**CRYL1 Uncharacterized protein in Cavia porcellus**

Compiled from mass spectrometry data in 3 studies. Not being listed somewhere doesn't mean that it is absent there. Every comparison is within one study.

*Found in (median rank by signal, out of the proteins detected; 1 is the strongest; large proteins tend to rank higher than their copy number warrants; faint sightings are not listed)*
choroid	no. 1000 of 6700 (1 study)
cochlea	no. 480 of 1300 (1 study)
sclera	no. 1300 of 6100 (1 study)
retina	no. 2400 of 6600 (1 study)

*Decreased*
left ventricle free wall of guinea pig hearts; aortic constriction plus isoproterenol heart failure vs sham control: 1.7x (n=4)